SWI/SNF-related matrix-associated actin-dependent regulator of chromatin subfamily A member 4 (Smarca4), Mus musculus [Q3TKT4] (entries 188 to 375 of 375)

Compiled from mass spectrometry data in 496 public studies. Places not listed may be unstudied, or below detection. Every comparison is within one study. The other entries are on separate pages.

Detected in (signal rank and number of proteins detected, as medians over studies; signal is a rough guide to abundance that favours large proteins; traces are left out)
colon | rank 2500 of 7500 (5 studies, 2000 to 4000)
immortalized bone marrow-derived macrophages | rank 1900 of 4400 (5 studies, 1200 to 2400)
cortical GFP-negative cells | rank 1800 of 3900 (2 studies, 1600 to 2000)
glomerulus | rank 1900 of 4200 (3 studies, 940 to 3500)
paw skin | rank 2500 of 6900 (2 studies, 2400 to 2600)
small intestine | rank 2300 of 6000 (2 studies, 1800 to 2800)
forepaw | rank 1800 of 3500 (1 study)
pancreatic epithelial cells | rank 2200 of 5400 (1 study)
GT1-7 cells | rank 2000 of 4200 (1 study)
cardiac endothelial cells | rank 1400 of 2100 (1 study)
lung | rank 2400 of 6300 (13 studies, middle half 2300 to 3400)
bEnd.3 cells | rank 2300 of 5300 (2 studies, 1900 to 2700)
oocytes | rank 2200 of 4800 (2 studies, 1700 to 2700)
blood myeloid cells | rank 2400 of 6000 (1 study)
bone marrow-derived dendritic cells | rank 1700 of 2900 (2 studies)
peritoneal macrophages | rank 2600 of 6800 (1 study)
synovial fluid cells | rank 1800 of 3100 (1 study)
forebrain | rank 2800 of 7600 (1 study)
abscess interface (Mus musculus with Staphylococcus aureus) | rank 1500 of 2200 (1 study)
tibialis anterior muscle | rank 1800 of 3000 (1 study)
pelvis | rank 2500 of 6100 (1 study)
bone marrow-derived dendritic cells (Mus musculus with Murine coronavirus) | rank 1600 of 2600 (1 study)
femur | rank 2600 of 6200 (1 study)
forearm bone | rank 2600 of 6400 (1 study)
nucleus pulposus | rank 2200 of 4300 (1 study)
calvaria | rank 2200 of 4600 (1 study)
visceral adipose tissue | rank 3100 of 8700 (1 study)
heart | rank 2300 of 4900 (9 studies, middle half 2200 to 2800)
cecum | rank 2200 of 4200 (1 study)
striatum | rank 2900 of 7200 (4 studies, 2700 to 4200)
testis | rank 2800 of 6600 (6 studies, 1300 to 4400)
skeletal muscle | rank 2800 of 6500 (3 studies, 1500 to 4800)
liver endothelial cells | rank 2200 of 4100 (1 study)
sublingual gland | rank 2200 of 3900 (1 study)
subcutaneous adipose tissue | rank 3300 of 8700 (1 study)
C2C12 myotubes | rank 2600 of 5400 (2 studies, 2500 to 2600)
full-grown oocytes | rank 2300 of 4200 (1 study)
dentate gyrus granule cell layer | rank 2200 of 3700 (1 study)
submandibular gland | rank 2300 of 3900 (1 study)
brain | rank 2800 of 6000 (22 studies, middle half 1900 to 3500)
hippocampal CA pyramidal cell layer | rank 2200 of 3800 (1 study)
intestine | rank 3200 of 7600 (3 studies, 1500 to 3700)
olfactory bulb | rank 2700 of 5200 (2 studies, 2500 to 2800)
kidney | rank 2800 of 5700 (17 studies, middle half 2200 to 3300)
hippocampus | rank 2800 of 5500 (12 studies, middle half 2100 to 3300)
late 2-cell embryo | rank 2700 of 5200 (2 studies, 2100 to 3300)
astrocytes | rank 3100 of 6800 (2 studies, 1800 to 4400)
dorsal root ganglion | rank 3600 of 8800 (2 studies, 3200 to 3900)
late 1-cell embryo | rank 2800 of 5200 (2 studies, 2100 to 3500)
cerebellum | rank 3200 of 6700 (4 studies, 1300 to 4100)
calvarial osteoblasts | rank 2700 of 4800 (1 study)
gonadal white adipocytes | rank 3400 of 7600 (1 study)
reprogrammed hepatocytes | rank 2500 of 3800 (1 study)
liver | rank 3200 of 6000 (25 studies, middle half 2800 to 3800)
right atrium | rank 3100 of 5500 (2 studies, 2900 to 3200)
cortico-hippocampal neurons | rank 2600 of 3800 (1 study)
subcutaneous white adipose tissue | rank 3300 of 6100 (1 study)
gonadal adipose tissue | rank 3400 of 6400 (1 study)
brown adipose tissue | rank 3000 of 4700 (3 studies, 1900 to 3100)
left atrium | rank 3200 of 5300 (2 studies, 3100 to 3300)
midbrain | rank 3100 of 5100 (1 study)
epididymal white adipose tissue | rank 3100 of 4800 (1 study)
nucleus accumbens | rank 3400 of 5400 (1 study)
pancreas | rank 3900 of 7000 (3 studies, 1100 to 4700)
thalamus | rank 4500 of 8800 (1 study)
prefrontal cortex | rank 3600 of 5600 (4 studies, 2500 to 3800)
right ventricle | rank 3400 of 5100 (1 study)
cardiomyocytes | rank 3600 of 5800 (2 studies, 3500 to 3800)
kidney tubules | rank 3900 of 6600 (1 study)
sciatic nerve | rank 4100 of 7100 (2 studies, 4100 to 4200)
left ventricle | rank 3600 of 5300 (2 studies, 3400 to 3800)
adipose tissue | rank 4200 of 6500 (1 study)

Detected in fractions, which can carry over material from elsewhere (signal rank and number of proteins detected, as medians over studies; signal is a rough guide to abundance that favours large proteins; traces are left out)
embryonic fibroblasts, chromatin gradient fraction 2 | rank 8 of 1900 (1 study)
forebrain excitatory neurons, nucleus | rank 79 of 2100 (1 study)
embryonic stem cells, mitotic chromosomes | rank 110 of 3100 (1 study)
embryonic stem cells, nuclear extract | rank 120 of 3200 (2 studies, 76 to 170)
early differentiated embryonic stem cells, chromatin | rank 140 of 4200 (1 study)
C2C12 cells, nucleus | rank 170 of 5800 (1 study)
epiblast stem cells, chromatin | rank 160 of 4000 (1 study)
brain, pericentric heterochromatin | rank 170 of 2800 (1 study)
embryonic stem cells, nucleus | rank 260 of 4200 (3 studies, 120 to 330)
pluripotent stem cells, chromatin | rank 340 of 5600 (1 study)
embryonic stem cells, chromatin | rank 300 of 3400 (6 studies, 130 to 450)
pancreas, soluble fraction | rank 390 of 4000 (1 study)
liver, pericentric heterochromatin | rank 290 of 2100 (1 study)
SCLC cells, extracellular vesicles | rank 340 of 2300 (1 study)
neocortex, 80S ribosomes | rank 370 of 2200 (1 study)
induced regulatory T cells, cell surface | rank 440 of 2400 (1 study)
stem cells, chromatin | rank 650 of 4600 (1 study)
pachytene/diplotene/diakinesis spermatocytes, chromatin | rank 460 of 2000 (1 study)
bone marrow-derived dendritic cells, phagosomes | rank 540 of 2300 (1 study)
bone marrow, cytoplasm | rank 1100 of 7300 (1 study)
brain, nucleus | rank 690 of 3100 (1 study)
T-cell blasts, T-cell immunological synaptosomes | rank 790 of 3300 (1 study)
T-cell blasts, exosomes | rank 770 of 3100 (1 study)
bone marrow, membranes | rank 1500 of 8500 (1 study)
brain microvessels, microvascular fragments | rank 1800 of 9100 (1 study)
heart left ventricle, soluble fraction | rank 1500 of 5500 (1 study)
cerebral cortex, synaptoneurosomes | rank 2000 of 8600 (1 study)
mesothelial cells, membranes | rank 1800 of 6000 (1 study)

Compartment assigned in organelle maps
nucleus, including nuclear pore complex | cortical neurons
nuclear chromatin | E14TG2a cells
chromatin | E14TG2a cells

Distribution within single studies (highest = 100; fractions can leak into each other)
right atrium 100, left atrium 82, right ventricle 47, left ventricle 36
mesangial cells 100, glomerular endothelial cells 87, podocytes 49
blastocyst 100, morula 73, 8-cell embryo 54, 4-cell embryo 37, down to late 2-cell embryo 28
brain pericentric heterochromatin 100, liver pericentric heterochromatin 49, brain nucleus 8, liver nucleus 3
microglia 100, cultured microglia 30, BV-2 cells 16
bone marrow 100, spleen 82, small intestine 64, stomach 58, down to gonadal adipose tissue 28
paw skin 100, dorsal root ganglion 74, dorsal spinal cord 30, sciatic nerve 29
fractions of neural stem cells: nucleus 100, whole 13, cytosol 2
olfactory bulb 100, cerebellum 54, septum 52, hippocampus 45, down to tectum 37
fractions of 4T1 cells: small extracellular vesicles 100, blebbisomes 58, large extracellular vesicles 41, 2800 g pellet 39

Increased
trametinib plus nintedanib (7 days) vs untreated — secreted proteins in concentrated culture supernatant of mouse 9091 pancreatic cancer cells — quantified only in 9091 day 7 (n=3)
blastocyst vs full-grown oocyte — blastocysts from C57BL/6J female x PWK/PhJ male mice, cultured in vitro from 8-cell embryos vs full-grown oocytes of C57BL/6J female mice — 17x (n=2)
wild-type C. rodentium-attached cells (6 dpi) vs uninfected — EpCAM+ colonic epithelial cells sorted from distal colon of C57BL/6 mice — 1.6x (n=3)
CRM12 C. rodentium-attached cells (6 dpi) vs uninfected — EpCAM+ colonic epithelial cells sorted from distal colon of C57BL/6 mice — 1.6x (n=3)
CYLD-deficient vs wild-type, day 4 of reprogramming — mouse embryonic fibroblasts and early iPSC colonies during reprogramming with Yamanaka factors — 1.7x (n=3)
C26 tumour-bearing cachexia vs PBS control, both vehicle-treated — liver of adult male CD2F1 mice — 1.7x (n=4)
4F mini-oocytes (day 21) vs in vivo fully grown oocytes — oocyte-like cells (mini-oocytes) induced in culture from mouse embryonic stem cells vs fully grown oocytes collected from ovaries of mice — 3.5x (n=3)
8F mini-oocytes (day 21) vs in vivo fully grown oocytes — oocyte-like cells (mini-oocytes) induced in culture from mouse embryonic stem cells vs fully grown oocytes collected from ovaries of mice — 2.6x (n=3)
valinomycin vs vehicle — mouse NIH-3T3 fibroblasts — 1.7x (n=3)
spared nerve injury vs sham surgery, 14 days after — sciatic nerve of 4-week-old female mice — 1.5x (n=5)
spared nerve injury vs sham surgery, 14 days after — sciatic nerve of 4-week-old male mice — 1.9x (n=6)

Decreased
Compound 27 Elovl1 inhibitor (7 days) vs vehicle — membrane fraction of bone marrow cells from INR leukemic mice co-cultured with bone marrow endothelial cells — 3.5x (n=3)
4 weeks vs 1 week of age — brain of C57BL/6J mice — 2.1x (n=9)
ZNG1 mutant vs wild type, both with Beng50 — cultured mouse cells with mutant ZNG1 vs cultured mouse cells with wild-type ZNG1 — 1.5x (n=4)
heterozygous Chchd10 mutant knock-in vs wild type — heart tissue of mice — 1.5x (n=4)
differentiated enterocyte-like state (Wnt inhibition with IWP-2) vs crypt-like state (Wnt stimulation with CHIR99021) — mini-gut organoids grown from mouse Lgr5+ intestinal stem cells in Matrigel — 1.7x (n=3)
differentiated (Wnt inhibition, IWP-2) vs crypt-like (Wnt stimulation, CHIR99021) — mini-gut organoids grown in Matrigel from mouse Lgr5+ intestinal stem cells — 1.7x (n=3)
4 weeks vs 1 week of age — kidney of C57BL/6J mice — 2.4x (n=10)
4 weeks vs 1 week of age — liver of C57BL/6J mice — 1.9x (n=10)
IL-4 vs untreated — cultured primary mouse mast cells — 1.6x (n=4)
IgE and IL-4 vs untreated — cultured primary mouse mast cells — 2.1x (n=4)
IL-4 and IL-33 vs untreated — cultured primary mouse mast cells — 1.6x (n=4)
IgE, IL-4 and IL-33 vs untreated — cultured primary mouse mast cells — 1.8x (n=4)
postnatal day 15 vs day 10 — oocytes isolated from mouse ovaries — 1.9x (n=6)

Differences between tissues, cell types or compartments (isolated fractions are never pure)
pericentric heterochromatin vs whole nuclei, brain — Mus musculus brain — 11x higher (n=3)
brain capillary fraction vs whole brain lysate — Mus musculus — 3.2x higher (n=4)
GFP-positive interneurons vs GFP-negative cells, both from sham mice — Mus musculus — 1.8x higher (n=6)
GFP-positive interneurons vs GFP-negative cells, both sham — Mus musculus — 1.8x higher (n=6)
dorsal spinal cord vs dorsal root ganglia — Mus musculus — 2.4x lower (n=6)
villi vs crypts, both pair-fed — Mus musculus — 1.9x lower (n=7)
left atrium vs left ventricle — heart tissue of mice — 1.8x higher (n=3)
pericentric heterochromatin vs whole nuclei, liver — Mus musculus liver — 14x higher (n=3)
nucleus vs whole cell input — mouse neural stem cells — 7.9x higher (n=4)
nucleus vs cytosol — mouse neural stem cells — 51x higher (n=4)
podocytes vs endothelial cells — Mus musculus — 1.8x lower (n=5)
outer nuclear layer vs photoreceptor segments, in control mice — Mus musculus — 6.8x higher (n=6)
right atrium vs right ventricle — heart tissue of mice — 2x higher (n=3)
TIS vs parental cell lysate — Mus musculus T-cell blasts — 4.1x higher (n=3)
exosomes vs parental cell lysate — Mus musculus T-cell blasts — 3x lower (n=3)

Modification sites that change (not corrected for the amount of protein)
S1349 phosphorylation (Q3TKT4): EPO vs untreated, wild-type JAK2 — mouse Ba/F3 pro-B cells expressing JAK2 — 2.5x higher (n=4)
S1349 phosphorylation (Q3TKT4): ruxolitinib and EPO vs EPO alone, wild-type JAK2 — mouse Ba/F3 pro-B cells expressing JAK2 — 3x lower (n=4)
S1349 phosphorylation (Q3TKT4): high KCl (56 mM, 5 min) vs low KCl (5.6 mM, 5 min) — cultured hippocampal neurons from mouse embryos (DIV21) — 2.6x higher (n=4)
S1384 phosphorylation (Q3TKT4): pilocarpine-induced status epilepticus vs mock treatment, both 4 h after, diazepam given to both — hippocampus of adult male C57BL/6N mice — 1.6x higher (n=4)
S1384 phosphorylation (Q3TKT4): pilocarpine-induced status epilepticus vs mock treatment, both 24 h after, diazepam given to both — hippocampus of adult male C57BL/6N mice — 1.5x higher (n=4)
S1384 phosphorylation (Q3TKT4): 32 °C vs 37 °C, both in 350 mOsm/l medium — quiescent primary lung fibroblasts from mice, grown to confluence in culture — 2.9x lower (n=2)
S1419 phosphorylation (Q3TKT4): chronic insulin vs untreated, both insulin-stimulated — mouse 3T3-L1 adipocytes differentiated in culture — 1.7x lower (n=4)
S1419 phosphorylation (Q3TKT4): dexamethasone vs untreated, both insulin-stimulated — mouse 3T3-L1 adipocytes differentiated in culture — 1.6x lower (n=4)
S1419 phosphorylation (Q3TKT4): dexamethasone vs untreated, both unstimulated — mouse 3T3-L1 adipocytes differentiated in culture — 1.7x lower (n=4)
S1419 phosphorylation (Q3TKT4): 450 mOsm/l medium vs 350 mOsm/l control, both at 37 °C — quiescent primary lung fibroblasts from mice, grown to confluence in culture — 1.4x lower (n=2)
S1536 and/or S1541 phosphorylation (Q3TKT4): 450 mOsm/l medium vs 350 mOsm/l control, both at 37 °C — quiescent primary lung fibroblasts from mice, grown to confluence in culture — 1.3x lower (n=2)
S1536 and/or S1541 phosphorylation (Q3TKT4): 32 °C vs 37 °C, both in 350 mOsm/l medium — quiescent primary lung fibroblasts from mice, grown to confluence in culture — 2x higher (n=2)
S1593 and/or S1597 phosphorylation (Q3TKT4): chronic insulin vs untreated, both insulin-stimulated — mouse 3T3-L1 adipocytes differentiated in culture — 2.6x lower (n=4)
S1593 and/or S1597 phosphorylation (Q3TKT4): chronic insulin vs untreated, both unstimulated — mouse 3T3-L1 adipocytes differentiated in culture — 3.5x lower (n=4)
S1593 and/or S1597 phosphorylation (Q3TKT4): 450 mOsm/l medium vs 350 mOsm/l control, both at 37 °C — quiescent primary lung fibroblasts from mice, grown to confluence in culture — 1.9x lower (n=2)
S1597 phosphorylation (Q3TKT4): JAK2 V617F vs wild-type JAK2, both untreated — mouse Ba/F3 pro-B cells expressing JAK2 — 2x higher (n=4)
S610 phosphorylation (Q3TKT4): Ybx1 shRNA knockdown vs non-targeting shRNA — mouse Ba/F3 pro-B cells expressing JAK2 V617F — 1.8x higher (n=4)
S610 phosphorylation (Q3TKT4): quizartinib (24 h) vs untreated — mouse Ba/F3 cells expressing FLT3-ITD with the insertion in the juxtamembrane domain — 1.9x higher (n=4)
S610 phosphorylation (Q3TKT4): HBSS starvation (1 h) vs fed DMEM, in ULK1-re-expressing cells — ULK1/ULK2 double knockout mouse embryonic fibroblasts — 1.9x higher (n=5)
S610 phosphorylation (UID74125): 1 Gy X-rays vs unirradiated, 5 min after irradiation — mouse IB10 embryonic stem cells — 1.9x higher (n=6)
S613 phosphorylation (Q3TKT4): ruxolitinib and EPO vs EPO alone, wild-type JAK2 — mouse Ba/F3 pro-B cells expressing JAK2 — 1.6x higher (n=4)
S613 phosphorylation (Q3TKT4): Ybx1 shRNA knockdown vs non-targeting shRNA — mouse Ba/F3 pro-B cells expressing JAK2 V617F — 2x higher (n=4)
S613 phosphorylation (UID74126): 1 Gy X-rays vs unirradiated, 5 min after irradiation — mouse IB10 embryonic stem cells — 1.7x higher (n=6)
S613 phosphorylation (Q3TKT4): day 3 vs day 1 after plating, Erk1 R84H — mouse NIH3T3 cell clones stably expressing human Erk1 — 3.7x higher (n=3)
S695 phosphorylation (Q3TKT4): dexamethasone vs untreated, both unstimulated — mouse 3T3-L1 adipocytes differentiated in culture — 2.9x lower (n=4)
S695 phosphorylation (Q3TKT4): TNF vs untreated, both unstimulated — mouse 3T3-L1 adipocytes differentiated in culture — 2.6x lower (n=4)
S695 phosphorylation (Q3TKT4): Ybx1 shRNA knockdown vs non-targeting shRNA — mouse Ba/F3 pro-B cells expressing JAK2 V617F — 3.5x lower (n=4)
S695 phosphorylation (Q3TKT4): low dose SKF vs vehicle — striatum of mice — quantified only in vehicle (n=4)
T1390 phosphorylation (Q3TKT4): TNF vs untreated, both unstimulated — mouse 3T3-L1 adipocytes differentiated in culture — 2.5x lower (n=4)
T1390 phosphorylation (Q3TKT4): 4OHT induction of cRAF-ErT2 (2 h) vs non-induced, both with DMSO — Erk1-knockout, Erk2-null mouse embryonic stem cells expressing analogue-sensitive Erk2 Q103A and inducible cRAF-ErT2 — 1.8x lower (n=3)
T1392 phosphorylation (Q3TKT4): 4OHT induction of cRAF-ErT2 (2 h) vs non-induced, both with DMSO — Erk1-knockout, Erk2-null mouse embryonic stem cells expressing analogue-sensitive Erk2 Q103A and inducible cRAF-ErT2 — 2x lower (n=3)
T609 phosphorylation (Q3TKT4): JAK2 V617F vs wild-type JAK2, both untreated — mouse Ba/F3 pro-B cells expressing JAK2 — 2.1x higher (n=4)
T609 phosphorylation (Q3TKT4): EPO vs untreated, wild-type JAK2 — mouse Ba/F3 pro-B cells expressing JAK2 — 2.2x lower (n=4)
T609 phosphorylation (Q3TKT4): ruxolitinib and EPO vs EPO alone, wild-type JAK2 — mouse Ba/F3 pro-B cells expressing JAK2 — 4.6x higher (n=4)
T609 phosphorylation (Q3TKT4): quizartinib (24 h) vs untreated — mouse Ba/F3 cells expressing FLT3-ITD with the insertion in the juxtamembrane domain — 2.3x higher (n=4)
T609 phosphorylation (UID128294): 1 Gy X-rays vs unirradiated, 5 min after irradiation — mouse IB10 embryonic stem cells — 1.9x higher (n=6)